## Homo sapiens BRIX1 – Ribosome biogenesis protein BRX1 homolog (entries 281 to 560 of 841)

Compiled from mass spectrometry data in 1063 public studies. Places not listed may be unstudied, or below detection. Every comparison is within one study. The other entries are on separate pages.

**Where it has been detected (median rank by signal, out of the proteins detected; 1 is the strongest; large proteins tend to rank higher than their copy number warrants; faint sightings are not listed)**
MRC-5 cells: #1300 of 4700 (2 studies, 860 to 1700)
SK-N-SH cells (Homo sapiens with West Nile virus): #1100 of 3200 (1 study)
epidermis: #970 of 2600 (1 study)
leukemic stem/progenitor cells: #1700 of 7800 (1 study)
hepatic stellate cells: #1500 of 6400 (1 study)
KM12L4a cells: #1400 of 5600 (1 study)
NUGC cells: #900 of 2200 (1 study)
CCRF-CEM cells: #1100 of 3600 (1 study)
pericytes: #1500 of 6500 (1 study)
hTERT RPE-1 cells: #1600 of 7100 (3 studies, 1500 to 1900)
SET-2 cells: #1500 of 5900 (1 study)
22Rv1 cells: #1400 of 5100 (8 studies, middle half 1100 to 1800)
myospheres: #950 of 2500 (1 study)
NCI-H292 cells: #1500 of 6000 (1 study)
HEK293T cells (Homo sapiens with Severe acute respiratory syndrome coronavirus 2): #1400 of 5200 (1 study)
SK-N-SH cells: #1100 of 3300 (1 study)
U251 cells: #1600 of 6600 (2 studies, 1500 to 1600)
epidermal keratinocytes: #1100 of 3400 (2 studies, 1000 to 1200)
Huh7 cells (Homo sapiens with Poliovirus): #810 of 1800 (1 study)
HSB-2 cells: #1100 of 3300 (1 study)
THP-1 cells: #1300 of 4400 (18 studies, middle half 990 to 1700)
enteroids: #1500 of 6300 (1 study)
colorectal cancer organoids: #1500 of 6200 (3 studies, 1100 to 1800)
VM-Cub-1 cells: #940 of 2400 (1 study)
A549 cells (Homo sapiens with Severe acute respiratory syndrome coronavirus 2): #1200 of 4100 (4 studies, 930 to 2200)
OPM-2 cells: #1800 of 8100 (1 study)
H4 neuroglioma cells: #1100 of 3500 (1 study)
UM-UC-3 cells: #1300 of 4100 (2 studies, 880 to 1600)
memory T cells: #1400 of 5500 (1 study)
peripheral blood leukemia cells: #1500 of 5600 (3 studies, 1300 to 1800)
MRC-5 cells (Homo sapiens with Simian adenovirus Y25 with Severe acute respiratory syndrome coronavirus 2): #1500 of 5900 (1 study)
RPMI-8226 cells: #1500 of 6200 (2 studies, 1300 to 1800)
MKL-1 cells (Homo sapiens with Merkel cell polyomavirus): #1200 of 3900 (1 study)
BJ-5ta cells: #1600 of 6400 (1 study)
luminal progenitor cells: #1500 of 5800 (1 study)
AML blasts: #1500 of 5800 (2 studies, 1400 to 1600)
SW1990 cells: #1700 of 7000 (1 study)
MM.1S cells: #1500 of 5600 (8 studies, middle half 1200 to 2100)
H9 embryonic stem cells: #1300 of 4600 (1 study)
A549 cells (Homo sapiens with Simian adenovirus Y25 with Severe acute respiratory syndrome coronavirus 2): #1600 of 6400 (1 study)
T cells: #1300 of 4200 (4 studies, 780 to 2200)
HEK293T cells (Homo sapiens with Human immunodeficiency virus 2): #590 of 890 (1 study)
hCMEC/D3 cells: #1500 of 5500 (2 studies, 1000 to 1900)
metastatic tumor: #910 of 2100 (1 study)
SK-N-SH cells (Homo sapiens with Japanese encephalitis virus): #1100 of 3200 (1 study)
iPSC-derived astrocytes: #1700 of 6800 (4 studies, 1500 to 4300)
CD34+ hematopoietic stem/progenitor cells: #1700 of 7000 (1 study)
H1975 cells: #1100 of 3000 (1 study)
LN-229 cells: #1100 of 2900 (1 study)
MCF-7 cells: #1400 of 4600 (31 studies, middle half 1100 to 2000)
Ewing sarcoma xenograft tumors (Homo sapiens with Mus musculus): #1500 of 5600 (1 study)
THP-1 macrophages (Homo sapiens with Vaccinia virus): #1700 of 7200 (1 study)
SK-N-SH cells (Homo sapiens with Severe acute respiratory syndrome coronavirus 2): #1400 of 4600 (1 study)
brain endothelial cells: #1900 of 8500 (1 study)
LM2 cells: #1800 of 7400 (1 study)
HPDE cells: #1000 of 2500 (1 study)
HPAF-II cells: #1300 of 3800 (2 studies, 840 to 1700)
kidney tubular epithelial cells: #2000 of 9200 (1 study)
SK-MEL-2 cells: #1700 of 6600 (1 study)
HFF-1 cells: #1400 of 4700 (4 studies, 1300 to 1900)
lymphoma cell lines: #2000 of 9100 (1 study)
Hs 766T cells: #1000 of 2400 (2 studies, 890 to 1100)
iPSC-derived cardiomyocytes: #1600 of 6200 (5 studies, 850 to 3000)
kidney endothelial cells: #1900 of 8500 (1 study)
pancreatic stroma: #1500 of 5300 (1 study)
PEER cells: #1200 of 3400 (1 study)
TEX cells: #1700 of 6800 (1 study)
BT-20 cells: #1600 of 6000 (2 studies, 1300 to 2000)
skull bone marrow: #1400 of 4300 (1 study)
CHLA-266 cells: #1100 of 2700 (1 study)
THP-1 macrophages: #1500 of 4800 (8 studies, middle half 1300 to 1800)
ventricular zone: #1100 of 2600 (1 study)
MNT-1 cells: #1600 of 5800 (2 studies, 1600 to 1700)
ERα-CALUX cells: #1500 of 4700 (1 study)
A1847 cells: #1400 of 4400 (1 study)
right atrium: #1600 of 5300 (1 study)
keratinocytes: #1400 of 4200 (4 studies, 940 to 1900)
AML cells: #1600 of 5800 (4 studies, 1500 to 2100)
Caco-2 cells (Homo sapiens with Severe acute respiratory syndrome coronavirus 2): #1500 of 5100 (4 studies, 1200 to 2000)
iPSC-derived cardiomyocyte differentiation culture: #1400 of 4400 (1 study)
IMR-32 cells: #1200 of 3200 (1 study)
iPS cells: #1300 of 3400 (5 studies, 960 to 1400)
colon organoids: #1900 of 7500 (1 study)
QH cells: #1300 of 3500 (1 study)
giant cell tumor of bone cells: #1800 of 7000 (1 study)
bladder cancer cell lines: #1500 of 4900 (1 study)
MV4-11 cells: #1800 of 6300 (6 studies, 1400 to 3000)
OCI cells: #1200 of 2900 (1 study)
aortic endothelial cells: #2000 of 8600 (1 study)
HFFF-TERT fibroblasts (Homo sapiens with Human betaherpesvirus 5): #1800 of 7000 (2 studies, 1200 to 2500)
HFFF-TERT fibroblasts: #1800 of 6900 (2 studies, 1200 to 2400)
WM239A cells: #1900 of 7200 (1 study)
BEAS-2B cells: #1600 of 5100 (2 studies, 1500 to 1700)
pancreas: #1700 of 6200 (3 studies, 890 to 4100)
fibroblasts (Homo sapiens with Murine respirovirus): #1900 of 7300 (1 study)
microglia: #1900 of 7200 (1 study)
MOLT-4 cells: #1700 of 6100 (1 study)
BT40 cells: #1500 of 4600 (1 study)
double-positive cells: #1700 of 5800 (1 study)
cancer-associated fibroblasts: #1800 of 6700 (2 studies, 1600 to 2000)
left atrium: #1600 of 5300 (1 study)
Capan-2 cells: #1400 of 3700 (2 studies, 1200 to 1500)
HFFF-TERT fibroblasts (Homo sapiens with Vaccinia virus): #1900 of 6900 (2 studies, 1300 to 2400)
SiHa cells (Homo sapiens with Human papillomavirus type 16): #1400 of 3900 (1 study)
C3A cells: #1300 of 3400 (1 study)
CD8+ CAR-T cells: #1800 of 6400 (1 study)
iPSC-derived neural cells: #2100 of 8300 (1 study)
KGN cells: #1400 of 4100 (3 studies, 1400 to 1700)
adipose-derived stem cells: #1300 of 3100 (1 study)
iPSC-derived neuronal cells: #2000 of 7600 (1 study)
TT cells: #2100 of 8100 (1 study)
cultured adipocytes: #1800 of 6000 (1 study)
regulatory T cells: #1300 of 3100 (1 study)
Huh7 cells (Homo sapiens with SARS coronavirus): #1900 of 6500 (1 study)
SUIT-2 cells: #1100 of 2300 (2 studies, 990 to 1200)
blood outgrowth endothelial cells: #2100 of 8300 (1 study)
amniotic fluid cells: #1200 of 2700 (1 study)
HUVEC: #1900 of 6300 (6 studies, 930 to 2300)
iPSC-derived neurons: #1900 of 6800 (6 studies, 780 to 3200)
osteosarcoma cells: #2000 of 7100 (1 study)
teratoma: #1400 of 3400 (1 study)
hematopoietic stem cells: #1400 of 3500 (1 study)
AC16 cells: #1900 of 6500 (2 studies, 1300 to 2500)
lung endothelial cells: #2200 of 8500 (1 study)
HD-MB03 cells: #1600 of 4300 (2 studies, 730 to 2400)
neurons: #1800 of 5800 (1 study)
cardiac endothelial cells: #2200 of 8400 (1 study)
HK-2 cells (Homo sapiens with Severe acute respiratory syndrome coronavirus 2): #1600 of 4300 (1 study)
conventional CD4+ T cells: #1300 of 3000 (1 study)
liver endothelial cells: #2200 of 8400 (1 study)
iPSC-derived endothelial cells: #2000 of 6700 (1 study)
HaCaT cells (Homo sapiens with Human alphaherpesvirus 1): #1800 of 5800 (1 study)
cervical squamous cell carcinoma cells: #1900 of 6300 (1 study)
lung microvascular endothelial cells: #1600 of 4600 (1 study)
peripheral blood leukocytes: #1500 of 4100 (1 study)
cerebral organoids: #1900 of 6500 (6 studies, 1000 to 3200)
limbal epithelial stem cells: #1600 of 4100 (1 study)
telencephalic organoids: #1900 of 5900 (1 study)
AMO-1 cells: #1500 of 3900 (2 studies, 1000 to 2000)
LN-18 cells: #1200 of 2300 (1 study)
CD34+ bone marrow cells: #1600 of 4100 (1 study)
ovarian tumor: #2100 of 7300 (3 studies, 1700 to 3100)
T2 cells: #1700 of 4700 (1 study)
ARPE-19 cells: #2000 of 6600 (2 studies, 1900 to 2100)
endometrium: #1500 of 4000 (1 study)
skin organoid epidermis: #2100 of 7100 (1 study)
CD3+ T cells: #1400 of 3100 (1 study)
Huh1 cells: #1900 of 5900 (2 studies, 1500 to 2300)
ovarian clear cell carcinoma cells: #1900 of 6100 (1 study)
SW480 and SW620 cells: #1500 of 3700 (1 study)
prostate cancer organoids: #2100 of 7100 (1 study)
JHOC-5 cells: #2100 of 6900 (2 studies, 820 to 3300)
KMS-34 cells: #1700 of 4700 (1 study)
HCCLM3 cells: #1900 of 5800 (1 study)
glioblastoma cells: #2100 of 6800 (4 studies, 790 to 5100)
Ishikawa cells: #1800 of 5400 (2 studies, 1300 to 2300)
HEK293A cells: #1700 of 4400 (1 study)
pericytes (Homo sapiens with Human immunodeficiency virus 1 with Severe acute respiratory syndrome coronavirus 2): #2000 of 6500 (1 study)
HK-2 cells: #1700 of 4600 (2 studies, 1600 to 1800)
breast cell lines: #1200 of 2300 (1 study)
HFFF2 cells: #2100 of 6700 (1 study)
pericytes (Homo sapiens with Severe acute respiratory syndrome coronavirus 2): #2100 of 6500 (1 study)
1411H cells: #1200 of 2100 (1 study)
lymphoblastoid cells: #1600 of 3600 (2 studies, 950 to 2200)
urothelial cells: #2200 of 7500 (1 study)
SCC61 cells: #1500 of 3300 (1 study)
metastatic pancreatic ductal adenocarcinoma tumor: #2200 of 7000 (1 study)
RPE1 cells: #1500 of 3000 (5 studies, 740 to 1600)
skin fibroblasts: #1800 of 4500 (5 studies, 1100 to 2900)
bronchial epithelial cells: #1800 of 4600 (2 studies, 1500 to 2100)
OKF6/TERT1 cells: #1700 of 4100 (1 study)
myotubes: #1900 of 4800 (1 study)
low-grade serous ovarian carcinoma cell lines: #2000 of 5500 (1 study)
EBC-1 cells: #2300 of 7100 (1 study)
dental pulp stem cells: #1800 of 4400 (1 study)
skin: #1900 of 5000 (2 studies, 1200 to 2700)
urothelial cells (Homo sapiens with BK polyomavirus): #2400 of 7500 (1 study)
breast tumor: #1700 of 4100 (3 studies, 1300 to 2000)
bone marrow mesenchymal stem cells: #2000 of 5500 (2 studies, 1700 to 2400)
UPMD2 cells: #1500 of 3200 (1 study)
mesenchymal stem cells: #1900 of 4800 (4 studies, 1200 to 2300)
glioblastoma stem cells: #1500 of 2900 (2 studies, 1300 to 1700)
endothelial colony forming cells: #2500 of 8300 (1 study)
B cells: #1900 of 4900 (2 studies, 770 to 3100)
HFFF2 cells (Homo sapiens with Human betaherpesvirus 5): #2300 of 6800 (1 study)
iPSC-derived podocytes: #1600 of 3400 (1 study)
pancreatic stellate cells: #1800 of 4200 (1 study)
MCF7 and T47D cells: #2400 of 7400 (1 study)
coronary artery endothelial cells: #2000 of 4800 (1 study)
MFM223 and MDA-MB-231 cells: #2400 of 6900 (1 study)
KBM-7 cells: #2500 of 7500 (1 study)
MDA-MB-415 cells: #1800 of 4000 (1 study)
HLE-B3 cells: #1900 of 4600 (1 study)
Huh7 cells (Homo sapiens with Dengue virus): #1200 of 1800 (1 study)
glioblastoma primary cells: #1600 of 3200 (1 study)
cardiac organoids: #2300 of 6600 (1 study)
patient-derived glioblastoma cells: #1800 of 4100 (1 study)
LNCaP AI cells: #2400 of 6700 (1 study)
CD4+ CAR-T cells: #2100 of 5100 (1 study)
bronchial epithelial cells (Homo sapiens with Severe acute respiratory syndrome-related coronavirus): #2100 of 5400 (1 study)
iPSC-derived astrocytes (Homo sapiens with JC polyomavirus): #2500 of 7600 (1 study)
HCC1937 cells: #1900 of 4100 (1 study)
RPTEC/TERT1 cells: #1700 of 3300 (2 studies, 1400 to 2000)
RMG-1 cells: #1500 of 2500 (1 study)
THP-1 cells (Homo sapiens with Mycobacterium marinum): #1600 of 3100 (1 study)
cortical plate: #1500 of 2600 (1 study)
KCNR cells: #2800 of 8700 (1 study)
HFF-1 cells (Homo sapiens with Monkeypox virus): #1600 of 3000 (1 study)
meibomian gland carcinoma cells: #1800 of 3800 (1 study)
bone marrow mesenchymal progenitor cells: #1700 of 3500 (1 study)
CD4+CCR6+ T cells: #2100 of 5000 (1 study)
pelvis: #2200 of 5400 (1 study)
K029A cells: #2400 of 6600 (1 study)
BT-474 cells: #2300 of 5800 (4 studies, 1400 to 3500)
CD8+ T cells: #1600 of 2800 (2 studies, 1200 to 2000)
exocrine pancreas: #2300 of 5800 (2 studies, 1900 to 2700)
pancreatic tumor: #2700 of 8200 (2 studies, 2500 to 3000)
dermal microvascular endothelial cells: #2500 of 6700 (2 studies, 1600 to 3300)
Hs 578T cells: #2300 of 5600 (2 studies, 1200 to 3400)
ALL-SIL cells: #1700 of 3300 (1 study)
T47D cells: #2000 of 4300 (8 studies, middle half 1400 to 2400)
rectal cancer: #1900 of 4000 (1 study)
renal proximal tubular epithelial cells (Homo sapiens with BK polyomavirus): #2700 of 7500 (1 study)
colorectal tumor: #2400 of 6100 (3 studies, 1500 to 3700)
bronchial epithelial cells (Homo sapiens with Severe acute respiratory syndrome coronavirus 2): #2300 of 5400 (1 study)
thymus: #1700 of 3100 (1 study)
renal proximal tubular epithelial cells: #2700 of 7500 (1 study)
articular chondrocytes: #2600 of 7200 (1 study)
iPSC-derived retinal pigment epithelium: #2700 of 7600 (1 study)
embryoid bodies: #2600 of 7200 (1 study)
PeTa cells: #1900 of 3700 (1 study)
umbilical cord blood: #1500 of 2200 (1 study)
KARPAS-45 cells: #1800 of 3400 (1 study)
exocrine pancreas parenchyma: #2400 of 5900 (1 study)
BT12 cells: #1500 of 2400 (1 study)
SU-DIPGXIII cells: #1600 of 2600 (1 study)
NB1 cells: #2900 of 8300 (2 studies, 1500 to 4300)
skeletal muscle myotubes: #1900 of 3400 (2 studies, 1800 to 1900)
cholangiocytes: #2800 of 7500 (1 study)
pancreatic islets: #2200 of 4700 (3 studies, 2000 to 2900)
SK-OV-3 cells: #2200 of 4800 (3 studies, 1600 to 3400)
granulosa cells: #2200 of 4600 (3 studies, 1700 to 2300)
oral squamous cell carcinoma: #2200 of 4600 (1 study)
craniopharyngioma: #2000 of 3600 (1 study)
intestinal epithelial cell monolayers: #2400 of 5500 (1 study)
brainstem organoids: #1800 of 3000 (1 study)
jejunal enteroids: #2700 of 6700 (1 study)
SW1710 cells: #1600 of 2500 (1 study)
EA.hy926 cells: #2900 of 7900 (2 studies, 2700 to 3100)
BeWo b30 cells: #2100 of 4000 (1 study)
tonsil: #2300 of 5000 (1 study)
mammary xenograft tumor (Homo sapiens with Mus musculus): #3000 of 8100 (1 study)
pancreatic cancer cell lines: #2000 of 3500 (1 study)
BT-549 cells: #2600 of 5900 (4 studies, 2000 to 3600)
WaGa cells (Homo sapiens with Merkel cell polyomavirus): #2200 of 4200 (1 study)
stem cell-derived islets: #2300 of 4700 (1 study)
brain microvascular endothelial cells: #2700 of 6500 (2 studies, 2300 to 3200)
HMEC-1 cells: #2000 of 3300 (1 study)
MCF7-TR cells: #1900 of 3100 (1 study)
SaOS-2 cells: #2500 of 5400 (2 studies, 1500 to 3600)
astrocytes: #2600 of 5600 (1 study)
astrocytes (Homo sapiens with Human immunodeficiency virus 1 with Severe acute respiratory syndrome coronavirus 2): #2600 of 5600 (1 study)
midbrain organoids: #2800 of 6300 (1 study)
DKFZ-BT40 cells: #2600 of 5600 (1 study)
foreskin fibroblasts: #2500 of 5100 (2 studies, 1400 to 3600)
monocytes (Homo sapiens with Zika virus): #1900 of 2800 (1 study)
naive pluripotent stem cells: #2300 of 4300 (1 study)
cardiac microtissue: #2000 of 3300 (1 study)
bone marrow plasma cells: #2500 of 4900 (2 studies, 1800 to 3200)
92-1 cells: #1900 of 2900 (1 study)
lung: #2900 of 6700 (4 studies, 1400 to 4400)
induced neurons: #3000 of 7000 (4 studies, 1700 to 3700)
dermal fibroblasts: #2700 of 5900 (5 studies, 1200 to 2800)
liver: #2600 of 5100 (9 studies, middle half 2400 to 3200)
iPSC-derived macrophages: #3000 of 7200 (2 studies, 2800 to 3200)
bone marrow mesenchymal stromal cells: #2500 of 4800 (2 studies, 2400 to 2600)
transplanted colon organoids: #2500 of 4700 (1 study)
bile duct: #2400 of 4600 (1 study)
Tig120 fibroblasts: #2100 of 3500 (1 study)
induced hepatocytes: #2700 of 5900 (1 study)